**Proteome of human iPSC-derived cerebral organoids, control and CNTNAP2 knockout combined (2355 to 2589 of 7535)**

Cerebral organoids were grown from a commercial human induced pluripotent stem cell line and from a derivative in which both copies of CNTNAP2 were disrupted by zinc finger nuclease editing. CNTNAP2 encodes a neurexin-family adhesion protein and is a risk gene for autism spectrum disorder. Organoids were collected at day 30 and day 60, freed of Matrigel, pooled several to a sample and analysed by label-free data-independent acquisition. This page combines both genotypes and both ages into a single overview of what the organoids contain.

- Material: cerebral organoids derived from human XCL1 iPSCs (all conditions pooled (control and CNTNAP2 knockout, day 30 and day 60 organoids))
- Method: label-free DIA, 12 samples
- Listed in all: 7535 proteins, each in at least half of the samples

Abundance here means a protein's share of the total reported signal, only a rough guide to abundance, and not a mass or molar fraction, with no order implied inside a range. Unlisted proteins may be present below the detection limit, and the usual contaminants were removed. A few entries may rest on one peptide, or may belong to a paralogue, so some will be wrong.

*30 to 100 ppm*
- ACTA1 (Actin, alpha skeletal muscle) [P68133]
- ACTG2 (Actin, gamma-enteric smooth muscle) [P63267]
- ADAM10 (Disintegrin and metalloproteinase domain-containing protein 10) [O14672]
- ADGRL1 (Adhesion G protein-coupled receptor L1) [O94910]
- AFG3L2 (Mitochondrial inner membrane m-AAA protease component AFG3L2) [Q9Y4W6]
- ANK3 (Ankyrin-3) [Q12955]
- ANXA11 (Annexin A11) [P50995]
- AP3B2 (AP-3 complex subunit beta-2) [Q13367]
- ARHGAP5 (Rho GTPase-activating protein 5) [Q13017]
- ARHGEF1 (Rho guanine nucleotide exchange factor 1) [Q92888]
- ARHGEF7 (Rho guanine nucleotide exchange factor 7) [Q14155]
- ARIH2 (E3 ubiquitin-protein ligase ARIH2) [O95376]
- ARMT1 (Damage-control phosphatase ARMT1) [Q9H993]
- ARRB1 (Beta-arrestin-1) [P49407]
- ARVCF (Splicing regulator ARVCF) [O00192]
- ASH2L (Set1/Ash2 histone methyltransferase complex subunit ASH2) [Q9UBL3]
- ATF7IP (Activating transcription factor 7-interacting protein 1) [Q6VMQ6]
- ATP5PF (ATP synthase peripheral stalk subunit F6, mitochondrial) [P18859]
- ATP6AP1 (V-type proton ATPase subunit S1) [Q15904]
- B3GNT9 (UDP-GlcNAc:betaGal beta-1,3-N-acetylglucosaminyltransferase 9) [Q6UX72]
- BCAS2 (Pre-mRNA-splicing factor SPF27) [O75934]
- BCKDHA (2-oxoisovalerate dehydrogenase subunit alpha, mitochondrial) [P12694]
- BEND5 (BEN domain-containing protein 5) [Q7L4P6]
- BGN (Biglycan) [P21810]
- CBL (E3 ubiquitin-protein ligase CBL) [P22681]
- CDC42BPB (Serine/threonine-protein kinase MRCK beta) [Q9Y5S2]
- CDC42SE2 (CDC42 small effector protein 2) [Q9NRR3]
- CEPT1 (Choline/ethanolaminephosphotransferase 1) [Q9Y6K0]
- CHD3 (Chromodomain-helicase-DNA-binding protein 3) [Q12873]
- CHP1 (Calcineurin B homologous protein 1) [Q99653]
- CIAO1 (Probable cytosolic iron-sulfur protein assembly protein CIAO1) [O76071]
- CLIP2 (CAP-Gly domain-containing linker protein 2) [Q9UDT6]
- CNPY3 (Protein canopy homolog 3) [Q9BT09]
- COMMD2 (COMM domain-containing protein 2) [Q86X83]
- COMMD4 (COMM domain-containing protein 4) [Q9H0A8]
- CPPED1 (Serine/threonine-protein phosphatase CPPED1) [Q9BRF8]
- CSTF2 (Cleavage stimulation factor subunit 2) [P33240]
- CTDSPL2 (CTD small phosphatase-like protein 2) [Q05D32]
- CTNND2 (Catenin delta-2) [Q9UQB3]
- CTTNBP2NL (CTTNBP2 N-terminal-like protein) [Q9P2B4]
- CUL2 (Cullin-2) [Q13617]
- CUL4B (Cullin-4B) [Q13620]
- DCTN6 (Dynactin subunit 6) [O00399]
- DHFR (Dihydrofolate reductase) [P00374]
- DMAP1 (DNA methyltransferase 1-associated protein 1) [Q9NPF5]
- DNAJB5 (DnaJ homolog subfamily B member 5) [O75953]
- DNAJC19 (Mitochondrial import inner membrane translocase subunit TIM14) [Q96DA6]
- DNAJC3 (DnaJ homolog subfamily C member 3) [Q13217]
- DNMT3A (DNA (cytosine-5)-methyltransferase 3A) [Q9Y6K1]
- DOCK7 (Dedicator of cytokinesis protein 7) [Q96N67]
- DPY19L1 (Protein C-mannosyl-transferase DPY19L1) [Q2PZI1]
- DVL2 (Segment polarity protein dishevelled homolog DVL-2) [O14641]
- EEFSEC (Selenocysteine-specific elongation factor) [P57772]
- EHMT2 (Histone-lysine N-methyltransferase EHMT2) [Q96KQ7]
- EIF2B4 (Translation initiation factor eIF2B subunit delta) [Q9UI10]
- EMC1 (ER membrane protein complex subunit 1) [Q8N766]
- EMC2 (ER membrane protein complex subunit 2) [Q15006]
- EMG1 (Ribosomal RNA small subunit methyltransferase NEP1) [Q92979]
- EPHX2 (Bifunctional epoxide hydrolase 2) [P34913]
- EXOC2 (Exocyst complex component 2) [Q96KP1]
- EXOSC2 (Exosome complex component RRP4) [Q13868]
- EXOSC3 (Exosome complex component RRP40) [Q9NQT5]
- FAF1 (FAS-associated factor 1) [Q9UNN5]
- FAHD2A (Oxaloacetate tautomerase FAHD2A, mitochondrial) [Q96GK7]
- FAM114A2 (Protein FAM114A2) [Q9NRY5]
- FHL3 (Four and a half LIM domains protein 3) [Q13643]
- FMNL2 (Formin-like protein 2) [Q96PY5]
- FSD1 (Fibronectin type III and SPRY domain-containing protein 1) [Q9BTV5]
- FTSJ3 (pre-rRNA 2'-O-ribose RNA methyltransferase FTSJ3) [Q8IY81]
- GAMT (Guanidinoacetate N-methyltransferase) [Q14353]
- GATAD2A (Transcriptional repressor p66-alpha) [Q86YP4]
- GBE1 (1,4-alpha-glucan-branching enzyme) [Q04446]
- GDF10 (Growth/differentiation factor 10) [P55107]
- GEMIN5 (Gem-associated protein 5) [Q8TEQ6]
- GLDC (Glycine dehydrogenase (decarboxylating), mitochondrial) [P23378]
- GM2A (Ganglioside GM2 activator) [P17900]
- GNG12 (Guanine nucleotide-binding protein G(I)/G(S)/G(O) subunit gamma-12) [Q9UBI6]
- GOLPH3 (Golgi phosphoprotein 3) [Q9H4A6]
- GPAA1 (GPI-anchor transamidase component GPAA1) [O43292]
- GPM6B (Neuronal membrane glycoprotein M6-b) [Q13491]
- GRIPAP1 (GRIP1-associated protein 1) [Q4V328]
- GTF2F1 (General transcription factor IIF subunit 1) [P35269]
- GTF2F2 (General transcription factor IIF subunit 2) [P13984]
- GTF3C4 (General transcription factor 3C polypeptide 4) [Q9UKN8]
- GUK1 (Guanylate kinase) [Q16774]
- H6PD (GDH/6PGL endoplasmic bifunctional protein) [O95479]
- HBS1L (HBS1-like protein) [Q9Y450]
- HSPB6 (Heat shock protein beta-6) [O14558]
- IDE (Insulin-degrading enzyme) [P14735]
- IGLON5 (IgLON family member 5) [A6NGN9]
- IQGAP2 (Ras GTPase-activating-like protein IQGAP2) [Q13576]
- IQSEC1 (IQ motif and SEC7 domain-containing protein 1) [Q6DN90]
- IRF2BPL (Probable E3 ubiquitin-protein ligase IRF2BPL) [Q9H1B7]
- ISLR (Immunoglobulin superfamily containing leucine-rich repeat protein) [O14498]
- ITGA6 (Integrin alpha-6) [P23229]
- KBTBD11 (Kelch repeat and BTB domain-containing protein 11) [O94819]
- KIF11 (Kinesin-like protein KIF11) [P52732]
- KIF21A (Kinesin-like protein KIF21A) [Q7Z4S6]
- KREMEN2 (Kremen protein 2) [Q8NCW0]
- LAMTOR4 (Ragulator complex protein LAMTOR4) [Q0VGL1]
- LAS1L (Ribosomal biogenesis protein LAS1L) [Q9Y4W2]
- LMAN2L (VIP36-like protein) [Q9H0V9]
- MAP1LC3A (Microtubule-associated protein 1 light chain 3 alpha) [Q9H492]
- MAPK7 (Mitogen-activated protein kinase 7) [Q13164]
- MAPK8 (Mitogen-activated protein kinase 8) [P45983]
- MAPK8IP3 (C-Jun-amino-terminal kinase-interacting protein 3) [Q9UPT6]
- MARK2 (Serine/threonine-protein kinase MARK2) [Q7KZI7]
- MAVS (Mitochondrial antiviral-signaling protein) [Q7Z434]
- MCCC2 (Methylcrotonoyl-CoA carboxylase beta chain, mitochondrial) [Q9HCC0]
- MCFD2 (Multiple coagulation factor deficiency protein 2) [Q8NI22]
- MDC1 (Mediator of DNA damage checkpoint protein 1) [Q14676]
- MEAK7 (MTOR-associated protein MEAK7) [Q6P9B6]
- MFGE8 (Lactadherin) [Q08431]
- MPZL1 (Myelin protein zero-like protein 1) [O95297]
- MRPL11 (Large ribosomal subunit protein uL11m) [Q9Y3B7]
- MRPL15 (Large ribosomal subunit protein uL15m) [Q9P015]
- MRPL39 (Large ribosomal subunit protein mL39) [Q9NYK5]
- MRPL40 (Large ribosomal subunit protein mL40) [Q9NQ50]
- MTFP1 (Mitochondrial fission process protein 1) [Q9UDX5]
- NAA35 (N-alpha-acetyltransferase 35, NatC auxiliary subunit) [Q5VZE5]
- NAPG (Gamma-soluble NSF attachment protein) [Q99747]
- NBAS (NBAS subunit of NRZ tethering complex) [A2RRP1]
- NDUFA2 (NADH dehydrogenase [ubiquinone] 1 alpha subcomplex subunit 2) [O43678]
- NDUFA5 (NADH dehydrogenase [ubiquinone] 1 alpha subcomplex subunit 5) [Q16718]
- NDUFA7 (NADH dehydrogenase [ubiquinone] 1 alpha subcomplex subunit 7) [O95182]
- NDUFAF3 (NADH dehydrogenase [ubiquinone] 1 alpha subcomplex assembly factor 3) [Q9BU61]
- NDUFB11 (NADH dehydrogenase [ubiquinone] 1 beta subcomplex subunit 11, mitochondrial) [Q9NX14]
- NDUFV1 (NADH dehydrogenase [ubiquinone] flavoprotein 1, mitochondrial) [P49821]
- NELFCD (Negative elongation factor C/D) [Q8IXH7]
- NME4 (Nucleoside diphosphate kinase, mitochondrial) [O00746]
- NOLC1 (Nucleolar and coiled-body phosphoprotein 1) [Q14978]
- NOP14 (Nucleolar protein 14) [P78316]
- NOVA1 (RNA-binding protein Nova-1) [P51513]
- NPC2 (NPC intracellular cholesterol transporter 2) [P61916]
- NPLOC4 (Nuclear protein localization protein 4 homolog) [Q8TAT6]
- NRAS (GTPase NRas) [P01111]
- NSUN2 (RNA cytosine C(5)-methyltransferase NSUN2) [Q08J23]
- NT5C (5'(3')-deoxyribonucleotidase, cytosolic type) [Q8TCD5]
- NTM (Neurotrimin) [Q9P121]
- NUP107 (Nuclear pore complex protein Nup107) [P57740]
- NUP85 (Nuclear pore complex protein Nup85) [Q9BW27]
- NUP88 (Nuclear pore complex protein Nup88) [Q99567]
- OCIAD2 (OCIA domain-containing protein 2) [Q56VL3]
- PAK3 (Serine/threonine-protein kinase PAK 3) [O75914]
- PCCA (Propionyl-CoA carboxylase alpha chain, mitochondrial) [P05165]
- PCCB (Propionyl-CoA carboxylase beta chain, mitochondrial) [P05166]
- PDCL3 (Phosducin-like protein 3) [Q9H2J4]
- PDLIM5 (PDZ and LIM domain protein 5) [Q96HC4]
- PDP1 ([Pyruvate dehydrogenase [acetyl-transferring]]-phosphatase 1, mitochondrial) [Q9P0J1]
- PEX11B (Peroxisomal membrane protein 11B) [O96011]
- PHC2 (Polyhomeotic-like protein 2) [Q8IXK0]
- PKN2 (Serine/threonine-protein kinase N2) [Q16513]
- PLBD2 (Putative phospholipase B-like 2) [Q8NHP8]
- PMM2 (Phosphomannomutase 2) [O15305]
- PMPCB (Mitochondrial-processing peptidase subunit beta) [O75439]
- PNKP (Bifunctional polynucleotide phosphatase/kinase) [Q96T60]
- POLD2 (DNA polymerase delta subunit 2) [P49005]
- PPIL4 (Peptidyl-prolyl cis-trans isomerase-like 4) [Q8WUA2]
- PPP6R2 (Serine/threonine-protein phosphatase 6 regulatory subunit 2) [O75170]
- PPWD1 (Peptidylprolyl isomerase domain and WD repeat-containing protein 1) [Q96BP3]
- PRKAG1 (5'-AMP-activated protein kinase subunit gamma-1) [P54619]
- PRPF38B (Pre-mRNA-splicing factor 38B) [Q5VTL8]
- PTK2 (Focal adhesion kinase 1) [Q05397]
- PTPN12 (Tyrosine-protein phosphatase non-receptor type 12) [Q05209]
- PTPRA (Receptor-type tyrosine-protein phosphatase alpha) [P18433]
- PYGL (Glycogen phosphorylase, liver form) [P06737]
- QRICH1 (Transcriptional regulator QRICH1) [Q2TAL8]
- RAD50 (DNA repair protein RAD50) [Q92878]
- RBBP9 (Serine hydrolase RBBP9) [O75884]
- RBM12B (RNA-binding protein 12B) [Q8IXT5]
- RBM4B (RNA-binding protein 4B) [Q9BQ04]
- RBPJ (Recombining binding protein suppressor of hairless) [Q06330]
- RCOR2 (REST corepressor 2) [Q8IZ40]
- RHOT1 (Mitochondrial Rho GTPase 1) [Q8IXI2]
- RHOT2 (Mitochondrial Rho GTPase 2) [Q8IXI1]
- RNF40 (E3 ubiquitin-protein ligase BRE1B) [O75150]
- ROBO2 (Roundabout homolog 2) [Q9HCK4]
- RP2 (Protein XRP2) [O75695]
- RPRD2 (Regulation of nuclear pre-mRNA domain-containing protein 2) [Q5VT52]
- RPS6KA3 (Ribosomal protein S6 kinase alpha-3) [P51812]
- RSU1 (Ras suppressor protein 1) [Q15404]
- RUSF1 (RUS family member 1) [Q96GQ5]
- SACM1L (Phosphatidylinositol-3-phosphatase SAC1) [Q9NTJ5]
- SAMD1 (Sterile alpha motif domain-containing protein 1) [Q6SPF0]
- SAP30BP (SAP30-binding protein) [Q9UHR5]
- SCAMP3 (Secretory carrier-associated membrane protein 3) [O14828]
- SEC16A (Protein transport protein Sec16A) [O15027]
- SEC24A (Protein transport protein Sec24A) [O95486]
- SERF2 (Small EDRK-rich factor 2) [P84101]
- SGSH (N-sulphoglucosamine sulphohydrolase) [P51688]
- SIN3A (Paired amphipathic helix protein Sin3a) [Q96ST3]
- SIRT2 (NAD-dependent protein deacetylase sirtuin-2) [Q8IXJ6]
- SLC12A2 (Solute carrier family 12 member 2) [P55011]
- SLK (STE20-like serine/threonine-protein kinase) [Q9H2G2]
- SMAD4 (Mothers against decapentaplegic homolog 4) [Q13485]
- SMARCA1 (SWI/SNF-related matrix-associated actin-dependent regulator of chromatin subfamily A member 1) [P28370]
- SNX17 (Sorting nexin-17) [Q15036]
- SNX27 (Sorting nexin-27) [Q96L92]
- STAG2 (Cohesin subunit SA-2) [Q8N3U4]
- STRN3 (Striatin-3) [Q13033]
- STX1B (Syntaxin-1B) [P61266]
- SUCLG2 (Succinate--CoA ligase [GDP-forming] subunit beta, mitochondrial) [Q96I99]
- SYNGR1 (Synaptogyrin-1) [O43759]
- TATDN1 (Deoxyribonuclease TATDN1) [Q6P1N9]
- TBC1D9B (TBC1 domain family member 9B) [Q66K14]
- TBL1XR1 (F-box-like/WD repeat-containing protein TBL1XR1) [Q9BZK7]
- TCAF1 (TRPM8 channel-associated factor 1) [Q9Y4C2]
- THOC2 (THO complex subunit 2) [Q8NI27]
- TIA1 (Cytotoxic granule associated RNA binding protein TIA1) [P31483]
- TIMM13 (Mitochondrial import inner membrane translocase subunit Tim13) [Q9Y5L4]
- TIMM50 (Mitochondrial import inner membrane translocase subunit TIM50) [Q3ZCQ8]
- TJP1 (Tight junction protein 1) [Q07157]
- TMED1 (Transmembrane emp24 domain-containing protein 1) [Q13445]
- TMEM14C (Transmembrane protein 14C) [Q9P0S9]
- TMEM205 (Transmembrane protein 205) [Q6UW68]
- TMOD2 (Tropomodulin-2) [Q9NZR1]
- TNPO3 (Transportin-3) [Q9Y5L0]
- TOR1AIP1 (Torsin-1A-interacting protein 1) [Q5JTV8]
- TRIM33 (E3 ubiquitin-protein ligase TRIM33) [Q9UPN9]
- TTC37
- TTYH3 (Protein tweety homolog 3) [Q9C0H2]
- TUBG1 (Tubulin gamma-1 chain) [P23258]
- TUBGCP3 (Gamma-tubulin complex component 3) [Q96CW5]
- UBQLN4 (Ubiquilin-4) [Q9NRR5]
- UQCR10 (Cytochrome b-c1 complex subunit 9) [Q9UDW1]
- UROD (Uroporphyrinogen decarboxylase) [P06132]
- USP24 (Ubiquitin carboxyl-terminal hydrolase 24) [Q9UPU5]
- VPS18 (Vacuolar protein sorting-associated protein 18 homolog) [Q9P253]
- VPS37B (Vacuolar protein sorting-associated protein 37B) [Q9H9H4]
- WDR70 (WD repeat-containing protein 70) [Q9NW82]
- XRCC1 (DNA repair protein XRCC1) [P18887]
- XRN2 (5'-3' exoribonuclease 2) [Q9H0D6]
- YTHDF2 (YTH domain-containing family protein 2) [Q9Y5A9]
- ZC3H11A (Zinc finger CCCH domain-containing protein 11A) [O75152]
- ZMPSTE24 (CAAX prenyl protease 1 homolog) [O75844]